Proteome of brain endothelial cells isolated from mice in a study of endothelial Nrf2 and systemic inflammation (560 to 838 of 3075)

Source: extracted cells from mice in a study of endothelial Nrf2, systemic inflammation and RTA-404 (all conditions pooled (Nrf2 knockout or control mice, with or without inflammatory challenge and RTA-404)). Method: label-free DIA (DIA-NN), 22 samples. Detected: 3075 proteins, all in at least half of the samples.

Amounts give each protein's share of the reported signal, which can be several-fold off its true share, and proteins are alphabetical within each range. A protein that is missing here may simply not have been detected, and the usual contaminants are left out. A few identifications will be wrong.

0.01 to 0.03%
{"symbol": "Acad8", "protein": "Isobutyryl-CoA dehydrogenase, mitochondrial"}
{"symbol": "Acadvl", "protein": "Very long-chain specific acyl-CoA dehydrogenase, mitochondrial"}
{"symbol": "Acin1", "protein": "Apoptotic chromatin condensation inducer in the nucleus"}
{"symbol": "Acot9", "protein": "Acyl-coenzyme A thioesterase 9, mitochondrial"}
{"symbol": "Acsf2", "protein": "Medium-chain acyl-CoA ligase ACSF2, mitochondrial"}
{"symbol": "Add3", "protein": "Gamma-adducin"}
{"symbol": "Aifm1", "protein": "Apoptosis-inducing factor 1, mitochondrial"}
{"symbol": "Akap12", "protein": "A-kinase anchor protein 12"}
{"symbol": "Aldh3a2", "protein": "Aldehyde dehydrogenase family 3 member A2"}
{"symbol": "Aldh5a1", "protein": "Succinate-semialdehyde dehydrogenase, mitochondrial"}
{"symbol": "Alyref", "protein": "THO complex subunit 4"}
{"symbol": "Anxa4", "protein": "Annexin A4"}
{"symbol": "Anxa6", "protein": "Annexin A6"}
{"symbol": "Ap1g1", "protein": "AP-1 complex subunit gamma-1"}
{"symbol": "Apmap", "protein": "Adipocyte plasma membrane-associated protein"}
{"symbol": "Apoe", "protein": "Apolipoprotein E"}
{"symbol": "Arcn1", "protein": "Coatomer subunit delta"}
{"symbol": "Arhgap1", "protein": "Rho GTPase-activating protein 1"}
{"symbol": "Arhgef2", "protein": "Rho guanine nucleotide exchange factor 2"}
{"symbol": "Arpc3", "protein": "Actin-related protein 2/3 complex subunit 3"}
{"symbol": "Atf1", "protein": "Cyclic AMP-dependent transcription factor ATF-1"}
{"symbol": "Atp2a3", "protein": "Sarcoplasmic/endoplasmic reticulum calcium ATPase 3"}
{"symbol": "Atp5f1e", "protein": "ATP synthase F(1) complex subunit epsilon, mitochondrial"}
{"symbol": "Atp5pd", "protein": "ATP synthase peripheral stalk subunit d, mitochondrial"}
{"symbol": "Atp6v1c1", "protein": "V-type proton ATPase subunit C 1"}
{"symbol": "Atpif1", "protein": "ATP synthase F1 subunit epsilon"}
{"symbol": "Bcl2l13", "protein": "Bcl-2-like protein 13"}
{"symbol": "Blvrb", "protein": "Flavin reductase (NADPH)"}
{"symbol": "Bpnt1", "protein": "3'(2'),5'-bisphosphate nucleotidase 1"}
{"symbol": "Cald1", "protein": "Caldesmon 1"}
{"symbol": "Camk2a", "protein": "Calcium/calmodulin-dependent protein kinase type II subunit alpha"}
{"symbol": "Cand1", "protein": "Cullin-associated NEDD8-dissociated protein 1"}
{"symbol": "Caprin1", "protein": "Caprin-1"}
{"symbol": "Cat", "protein": "Catalase"}
{"symbol": "Cbr1", "protein": "Carbonyl reductase [NADPH] 1"}
{"symbol": "Ccdc141", "protein": "Coiled-coil domain-containing protein 141"}
{"symbol": "Cct3", "protein": "T-complex protein 1 subunit gamma"}
{"symbol": "Cct5", "protein": "T-complex protein 1 subunit epsilon"}
{"symbol": "Cd44", "protein": "CD44 antigen"}
{"symbol": "Cdh5", "protein": "Cadherin-5"}
{"symbol": "Chmp1b1", "protein": "Charged multivesicular body protein 1B1"}
{"symbol": "Chmp2a", "protein": "Charged multivesicular body protein 2a"}
{"symbol": "Chmp4b", "protein": "Charged multivesicular body protein 4b"}
{"symbol": "Ckap4", "protein": "Cytoskeleton-associated protein 4"}
{"symbol": "Ckmt1", "protein": "Creatine kinase U-type, mitochondrial"}
{"symbol": "Clic5", "protein": "Chloride intracellular channel protein 5"}
{"symbol": "Cmas", "protein": "N-acylneuraminate cytidylyltransferase"}
{"symbol": "Cmpk2", "protein": "UMP-CMP kinase 2, mitochondrial"}
{"symbol": "Col1a1", "protein": "Collagen alpha-1(I) chain"}
{"symbol": "Copg1", "protein": "Coatomer subunit gamma-1"}
{"symbol": "Coro1a", "protein": "Coronin-1A"}
{"symbol": "Coro1c", "protein": "Coronin-1C"}
{"symbol": "Cox6b1", "protein": "Cytochrome c oxidase subunit 6B1"}
{"symbol": "Cpne3", "protein": "Copine-3"}
{"symbol": "Csrp1", "protein": "Cysteine and glycine-rich protein 1"}
{"symbol": "Cyb5r1", "protein": "NADH-cytochrome b5 reductase 1"}
{"symbol": "Cyb5r3", "protein": "NADH-cytochrome b5 reductase 3"}
{"symbol": "Cyfip1", "protein": "Cytoplasmic FMR1-interacting protein 1"}
{"symbol": "Dcps", "protein": "m7GpppX diphosphatase"}
{"symbol": "Dctn2", "protein": "Dynactin subunit 2"}
{"symbol": "Ddah1", "protein": "N(G),N(G)-dimethylarginine dimethylaminohydrolase 1"}
{"symbol": "Ddah2", "protein": "Putative hydrolase DDAH2"}
{"symbol": "Ddc", "protein": "Aromatic-L-amino-acid decarboxylase"}
{"symbol": "Ddost", "protein": "Dolichyl-diphosphooligosaccharide--protein glycosyltransferase 48 kDa subunit"}
{"symbol": "Ddx1", "protein": "ATP-dependent RNA helicase DDX1"}
{"symbol": "Dek", "protein": "Protein DEK"}
{"symbol": "Dhx15", "protein": "ATP-dependent RNA helicase DHX15"}
{"symbol": "Dnaja2", "protein": "DnaJ homolog subfamily A member 2"}
{"symbol": "Dnpep", "protein": "Aspartyl aminopeptidase"}
{"symbol": "Dock6", "protein": "Dedicator of cytokinesis protein 6"}
{"symbol": "Dync1i2", "protein": "Cytoplasmic dynein 1 intermediate chain 2"}
{"symbol": "Echs1", "protein": "Enoyl-CoA hydratase, mitochondrial"}
{"symbol": "Eef1d", "protein": "Elongation factor 1-delta"}
{"symbol": "Eftud2", "protein": "116 kDa U5 small nuclear ribonucleoprotein component"}
{"symbol": "Eif3a", "protein": "Eukaryotic translation initiation factor 3 subunit A"}
{"symbol": "Eif3l", "protein": "Eukaryotic translation initiation factor 3 subunit L"}
{"symbol": "Eif4e", "protein": "Eukaryotic translation initiation factor 4E"}
{"symbol": "Eif4g1", "protein": "Eukaryotic translation initiation factor 4, gamma 1"}
{"symbol": "Eif4h", "protein": "Eukaryotic translation initiation factor 4H"}
{"symbol": "Elmo1", "protein": "Engulfment and cell motility protein 1"}
{"symbol": "Elob", "protein": "Elongin-B"}
{"symbol": "Emc1", "protein": "ER membrane protein complex subunit 1"}
{"symbol": "Eml1", "protein": "Echinoderm microtubule-associated protein-like 1"}
{"symbol": "Emp2", "protein": "Epithelial membrane protein 2"}
{"symbol": "Erh", "protein": "Enhancer of rudimentary homolog"}
{"symbol": "Fkbp1a", "protein": "Peptidyl-prolyl cis-trans isomerase FKBP1A"}
{"symbol": "Fkbp4", "protein": "Peptidyl-prolyl cis-trans isomerase FKBP4"}
{"symbol": "Flii", "protein": "Protein flightless-1 homolog"}
{"symbol": "Gars1", "protein": "Glycine--tRNA ligase"}
{"symbol": "Gbp3", "protein": "Guanylate-binding protein 3"}
{"symbol": "Git1", "protein": "ARF GTPase-activating protein GIT1"}
{"symbol": "Glod4", "protein": "Glyoxalase domain-containing protein 4"}
{"symbol": "Gnaq", "protein": "Guanine nucleotide-binding protein G(q) subunit alpha"}
{"symbol": "Gng12", "protein": "Guanine nucleotide-binding protein G(I)/G(S)/G(O) subunit gamma-12"}
{"symbol": "Golgb1", "protein": "Golgi autoantigen, golgin subfamily b, macrogolgin 1"}
{"symbol": "Grpel1", "protein": "GrpE protein homolog 1, mitochondrial"}
{"symbol": "Hacd3", "protein": "Very-long-chain (3R)-3-hydroxyacyl-CoA dehydratase 3"}
{"symbol": "Hdhd2", "protein": "Haloacid dehalogenase-like hydrolase domain-containing protein 2"}
{"symbol": "Hip1r", "protein": "Huntingtin-interacting protein 1-related protein"}
{"symbol": "Hnrnph3", "protein": "Heterogeneous nuclear ribonucleoprotein H3"}
{"symbol": "Hnrnpll", "protein": "Heterogeneous nuclear ribonucleoprotein L-like"}
{"symbol": "Hnrnpr", "protein": "Heterogeneous nuclear ribonucleoprotein R"}
{"symbol": "Hsd17b12", "protein": "Very-long-chain 3-oxoacyl-CoA reductase"}
{"symbol": "Hspa1b/Hspa1a", "protein": "Heat shock 70 kDa protein 1B"}
{"symbol": "Hspa2", "protein": "Heat shock-related 70 kDa protein 2"}
{"symbol": "Hspa4", "protein": "Heat shock 70 kDa protein 4"}
{"symbol": "Idh1", "protein": "Isocitrate dehydrogenase [NADP] cytoplasmic"}
{"symbol": "Idh2", "protein": "Isocitrate dehydrogenase [NADP], mitochondrial"}
{"symbol": "Idh3b", "protein": "Isocitrate dehydrogenase"}
{"symbol": "Ifit1", "protein": "Antiviral innate immune response effector IFIT1"}
{"symbol": "Igkc", "protein": "Immunoglobulin kappa constant"}
{"symbol": "Impdh2", "protein": "Inosine-5'-monophosphate dehydrogenase 2"}
{"symbol": "Ist1", "protein": "IST1 homolog"}
{"symbol": "Itpr3", "protein": "Inositol 1,4,5-trisphosphate-gated calcium channel ITPR3"}
{"symbol": "Itsn2", "protein": "Intersectin-2"}
{"symbol": "Kank3", "protein": "KN motif and ankyrin repeat domain-containing protein 3"}
{"symbol": "Kars1", "protein": "Lysine--tRNA ligase"}
{"symbol": "Khdrbs1", "protein": "KH domain-containing, RNA-binding, signal transduction-associated protein 1"}
{"symbol": "Kpnb1", "protein": "Importin subunit beta-1"}
{"symbol": "Letm1", "protein": "Mitochondrial proton/calcium exchanger protein"}
{"symbol": "Lgals9", "protein": "Galectin-9"}
{"symbol": "Lims1", "protein": "LIM and senescent cell antigen-like-containing domain protein 1"}
{"symbol": "Luc7l2", "protein": "Putative RNA-binding protein Luc7-like 2"}
{"symbol": "Mapk3", "protein": "Mitogen-activated protein kinase 3"}
{"symbol": "Mat2a", "protein": "S-adenosylmethionine synthase isoform type-2"}
{"symbol": "Mbp", "protein": "Myelin basic protein"}
{"symbol": "Mfsd10", "protein": "Major facilitator superfamily domain-containing protein 10"}
{"symbol": "Mindy1", "protein": "Ubiquitin carboxyl-terminal hydrolase MINDY-1"}
{"symbol": "Myef2", "protein": "Myelin expression factor 2"}
{"symbol": "Myh11", "protein": "Myosin, heavy polypeptide 11, smooth muscle"}
{"symbol": "Myl9", "protein": "Myosin regulatory light polypeptide 9"}
{"symbol": "Myo1d", "protein": "Unconventional myosin-Id"}
{"symbol": "Naga", "protein": "Alpha-N-acetylgalactosaminidase"}
{"symbol": "Naxe", "protein": "NAD(P)H-hydrate epimerase"}
{"symbol": "Ndufa12", "protein": "NADH dehydrogenase [ubiquinone] 1 alpha subcomplex subunit 12"}
{"symbol": "Ndufa4", "protein": "Cytochrome c oxidase subunit NDUFA4"}
{"symbol": "Ndufa6", "protein": "NADH dehydrogenase [ubiquinone] 1 alpha subcomplex subunit 6"}
{"symbol": "Ndufa7", "protein": "NADH dehydrogenase [ubiquinone] 1 alpha subcomplex subunit 7"}
{"symbol": "Ndufs1", "protein": "NADH-ubiquinone oxidoreductase 75 kDa subunit, mitochondrial"}
{"symbol": "Ndufs8", "protein": "NADH dehydrogenase [ubiquinone] iron-sulfur protein 8, mitochondrial"}
{"symbol": "Nes", "protein": "Nestin"}
{"symbol": "Nfkb1", "protein": "Nuclear factor NF-kappa-B p105 subunit"}
{"symbol": "Nipsnap2", "protein": "Protein NipSnap homolog 2"}
{"symbol": "Nme1", "protein": "Nucleoside diphosphate kinase A"}
{"symbol": "Nostrin", "protein": "Nostrin"}
{"symbol": "Nptn", "protein": "Neuroplastin"}
{"symbol": "Nsfl1c", "protein": "NSFL1 cofactor p47"}
{"symbol": "Ola1", "protein": "Obg-like ATPase 1"}
{"symbol": "Oxsr1", "protein": "Serine/threonine-protein kinase OSR1"}
{"symbol": "Pafah1b1", "protein": "Platelet-activating factor acetylhydrolase IB subunit beta"}
{"symbol": "Pafah1b2", "protein": "Platelet-activating factor acetylhydrolase IB subunit alpha2"}
{"symbol": "Pc", "protein": "Pyruvate carboxylase, mitochondrial"}
{"symbol": "Pcp4l1", "protein": "Purkinje cell protein 4-like protein 1"}
{"symbol": "Pdcd6ip", "protein": "Programmed cell death 6-interacting protein"}
{"symbol": "Pde2a", "protein": "cGMP-dependent 3',5'-cyclic phosphodiesterase"}
{"symbol": "Pdhb", "protein": "Pyruvate dehydrogenase E1 component subunit beta, mitochondrial"}
{"symbol": "Pdlim5", "protein": "PDZ and LIM domain protein 5"}
{"symbol": "Pgm2", "protein": "Phosphopentomutase"}
{"symbol": "Phb1", "protein": "Prohibitin 1"}
{"symbol": "Pitpna", "protein": "Phosphatidylinositol transfer protein alpha isoform"}
{"symbol": "Plpbp", "protein": "Pyridoxal phosphate homeostasis protein"}
{"symbol": "Plscr1", "protein": "Phospholipid scramblase 1"}
{"symbol": "Pmpca", "protein": "Mitochondrial-processing peptidase subunit alpha"}
{"symbol": "Pnn", "protein": "Pinin"}
{"symbol": "Podxl", "protein": "Podocalyxin"}
{"symbol": "Polr2b", "protein": "DNA-directed RNA polymerase II subunit RPB2"}
{"symbol": "Ppid", "protein": "Peptidyl-prolyl cis-trans isomerase D"}
{"symbol": "Ppp1r12a", "protein": "Protein phosphatase 1 regulatory subunit 12A"}
{"symbol": "Ppt1", "protein": "Palmitoyl-protein thioesterase 1"}
{"symbol": "Prkacb", "protein": "cAMP-dependent protein kinase catalytic subunit beta"}
{"symbol": "Prkar2a", "protein": "Protein kinase, cAMP dependent regulatory, type II alpha"}
{"symbol": "Prpf8", "protein": "Pre-mRNA-processing-splicing factor 8"}
{"symbol": "Psma4", "protein": "Proteasome subunit alpha type-4"}
{"symbol": "Psma5", "protein": "Proteasome subunit alpha type-5"}
{"symbol": "Psmb4", "protein": "Proteasome subunit beta type-4"}
{"symbol": "Psmb6", "protein": "Proteasome subunit beta type-6"}
{"symbol": "Psmc1", "protein": "26S proteasome regulatory subunit 4"}
{"symbol": "Psmc5", "protein": "26S proteasome regulatory subunit 8"}
{"symbol": "Psmc6", "protein": "26S proteasome regulatory subunit 10B"}
{"symbol": "Psmd13", "protein": "26S proteasome non-ATPase regulatory subunit 13"}
{"symbol": "Psmd2", "protein": "26S proteasome non-ATPase regulatory subunit 2"}
{"symbol": "Pygb", "protein": "Glycogen phosphorylase, brain form"}
{"symbol": "Qdpr", "protein": "Dihydropteridine reductase"}
{"symbol": "Rab10", "protein": "Ras-related protein Rab-10"}
{"symbol": "Rab5b", "protein": "Ras-related protein Rab-5B"}
{"symbol": "Rack1", "protein": "Small ribosomal subunit protein RACK1"}
{"symbol": "Rad23b", "protein": "UV excision repair protein RAD23 homolog B"}
{"symbol": "Ralgapb", "protein": "Ral GTPase-activating protein subunit beta"}
{"symbol": "Raly", "protein": "RNA-binding protein Raly"}
{"symbol": "Ranbp1", "protein": "Ran-specific GTPase-activating protein"}
{"symbol": "Rasip1", "protein": "Ras-interacting protein 1"}
{"symbol": "Rbm3", "protein": "RNA-binding protein 3"}
{"symbol": "Rbm8a", "protein": "RNA-binding protein 8A"}
{"symbol": "Rdh14", "protein": "Retinol dehydrogenase 14"}
{"symbol": "Rnpep", "protein": "Aminopeptidase B"}
{"symbol": "Rpl13", "protein": "Large ribosomal subunit protein eL13"}
{"symbol": "Rpl15", "protein": "Large ribosomal subunit protein eL15"}
{"symbol": "Rpl18", "protein": "Large ribosomal subunit protein eL18"}
{"symbol": "Rpl18a", "protein": "Large ribosomal subunit protein eL20"}
{"symbol": "Rpl19", "protein": "Large ribosomal subunit protein eL19"}
{"symbol": "Rpl23a", "protein": "Large ribosomal subunit protein uL23"}
{"symbol": "Rpl27a", "protein": "Large ribosomal subunit protein uL15"}
{"symbol": "Rpl32", "protein": "Large ribosomal subunit protein eL32"}
{"symbol": "Rpl35", "protein": "Large ribosomal subunit protein uL29"}
{"symbol": "Rpl4", "protein": "Large ribosomal subunit protein uL4"}
{"symbol": "Rpl9", "protein": "Large ribosomal subunit protein uL6"}
{"symbol": "Rplp2", "protein": "Large ribosomal subunit protein P2"}
{"symbol": "Rpn2", "protein": "Dolichyl-diphosphooligosaccharide--protein glycosyltransferase subunit 2"}
{"symbol": "Rps10", "protein": "Small ribosomal subunit protein eS10"}
{"symbol": "Rps12", "protein": "Small ribosomal subunit protein eS12"}
{"symbol": "Rps15", "protein": "Small ribosomal subunit protein uS19"}
{"symbol": "Rps15a", "protein": "Small ribosomal subunit protein uS8"}
{"symbol": "Rps20", "protein": "Small ribosomal subunit protein uS10"}
{"symbol": "Rps24", "protein": "Small ribosomal subunit protein eS24"}
{"symbol": "Rps6", "protein": "Small ribosomal subunit protein eS6"}
{"symbol": "Rps9", "protein": "Small ribosomal subunit protein uS4"}
{"symbol": "Rpsa", "protein": "Small ribosomal subunit protein uS2"}
{"symbol": "Rtcb", "protein": "RNA-splicing ligase RtcB homolog"}
{"symbol": "RTRAF", "protein": "RNA transcription, translation and transport factor protein"}
{"symbol": "S100a6", "protein": "Protein S100-A6"}
{"symbol": "Sacm1l", "protein": "Phosphatidylinositol-3-phosphatase SAC1"}
{"symbol": "Safb", "protein": "Scaffold attachment factor B1"}
{"symbol": "Samm50", "protein": "Sorting and assembly machinery component 50 homolog"}
{"symbol": "Sbds", "protein": "Ribosome maturation protein SBDS"}
{"symbol": "Sdf2", "protein": "Stromal cell-derived factor 2"}
{"symbol": "Sdha", "protein": "Succinate dehydrogenase [ubiquinone] flavoprotein subunit, mitochondrial"}
{"symbol": "Sec61b", "protein": "Protein transport protein Sec61 subunit beta"}
{"symbol": "Sec62", "protein": "Translocation protein SEC62"}
{"symbol": "Septin4", "protein": "Septin-4"}
{"symbol": "Serbp1", "protein": "SERPINE1 mRNA-binding protein 1"}
{"symbol": "Serpinh1", "protein": "Serpin H1"}
{"symbol": "Sfxn5", "protein": "Sideroflexin-5"}
{"symbol": "Slc25a12", "protein": "Electrogenic aspartate/glutamate antiporter SLC25A12, mitochondrial"}
{"symbol": "Slc25a5", "protein": "ADP/ATP translocase 2"}
{"symbol": "Slc30a1", "protein": "Proton-coupled zinc antiporter SLC30A1"}
{"symbol": "Slc38a3", "protein": "Sodium-coupled neutral amino acid transporter 3"}
{"symbol": "Slc6a6", "protein": "Sodium- and chloride-dependent taurine transporter"}
{"symbol": "Slc7a5", "protein": "Large neutral amino acids transporter small subunit 1"}
{"symbol": "Slco1c1", "protein": "Solute carrier organic anion transporter family member 1C1"}
{"symbol": "Smarca5", "protein": "SWI/SNF-related matrix-associated actin-dependent regulator of chromatin subfamily A member 5"}
{"symbol": "Smc3", "protein": "Structural maintenance of chromosomes protein 3"}
{"symbol": "Smchd1", "protein": "Structural maintenance of chromosomes flexible hinge domain-containing protein 1"}
{"symbol": "Snrnp200", "protein": "U5 small nuclear ribonucleoprotein 200 kDa helicase"}
{"symbol": "Snrpa", "protein": "U1 small nuclear ribonucleoprotein A"}
{"symbol": "Snrpb2", "protein": "U2 small nuclear ribonucleoprotein B''"}
{"symbol": "Snrpd2", "protein": "Small nuclear ribonucleoprotein Sm D2"}
{"symbol": "Snx3", "protein": "Sorting nexin-3"}
{"symbol": "Snx6", "protein": "Sorting nexin-6"}
{"symbol": "Sptb", "protein": "Spectrin beta chain"}
{"symbol": "Srsf7", "protein": "Serine/arginine-rich splicing factor 7"}
{"symbol": "Stip1", "protein": "Stress-induced-phosphoprotein 1"}
{"symbol": "Stt3a", "protein": "Dolichyl-diphosphooligosaccharide--protein glycosyltransferase subunit STT3A"}
{"symbol": "Swap70", "protein": "Switch-associated protein 70"}
{"symbol": "Tap1", "protein": "Antigen peptide transporter 1"}
{"symbol": "Tap2", "protein": "Antigen peptide transporter 2"}
{"symbol": "Tax1bp3", "protein": "Tax1-binding protein 3"}
{"symbol": "Tcp1", "protein": "T-complex protein 1 subunit alpha"}
{"symbol": "Tjp2", "protein": "Tight junction protein 2"}
{"symbol": "Tm9sf2", "protein": "Transmembrane 9 superfamily member 2"}
{"symbol": "Tmed2", "protein": "Transmembrane emp24 domain-containing protein 2"}
{"symbol": "Tomm40", "protein": "Mitochondrial import receptor subunit TOM40 homolog"}
{"symbol": "Top2b", "protein": "DNA topoisomerase 2-beta"}
{"symbol": "Tpm2", "protein": "Tropomyosin beta chain"}
{"symbol": "Tsn", "protein": "Translin"}
{"symbol": "Tubb2a", "protein": "Tubulin beta-2A chain"}
{"symbol": "Tufm", "protein": "Elongation factor Tu, mitochondrial"}
{"symbol": "Twf1", "protein": "Twinfilin-1"}
{"symbol": "Twf2", "protein": "Twinfilin-2"}
{"symbol": "U2af2", "protein": "Splicing factor U2AF 65 kDa subunit"}
{"symbol": "Ube2l3", "protein": "Ubiquitin-conjugating enzyme E2 L3"}
{"symbol": "Ubtf", "protein": "Upstream binding transcription factor, RNA polymerase I"}
{"symbol": "Usp5", "protein": "Ubiquitin carboxyl-terminal hydrolase 5"}
{"symbol": "Uvrag", "protein": "UV radiation resistance-associated protein"}
{"symbol": "Vapa", "protein": "Vesicle-associated membrane protein-associated protein A"}
{"symbol": "Vasp", "protein": "Vasodilator-stimulated phosphoprotein"}
{"symbol": "Vps29", "protein": "Vacuolar protein sorting-associated protein 29"}
{"symbol": "Vps35", "protein": "Vacuolar protein sorting-associated protein 35"}
{"symbol": "Wars1", "protein": "Tryptophan--tRNA ligase, cytoplasmic"}
{"symbol": "Znf22", "protein": "Zinc finger protein 22"}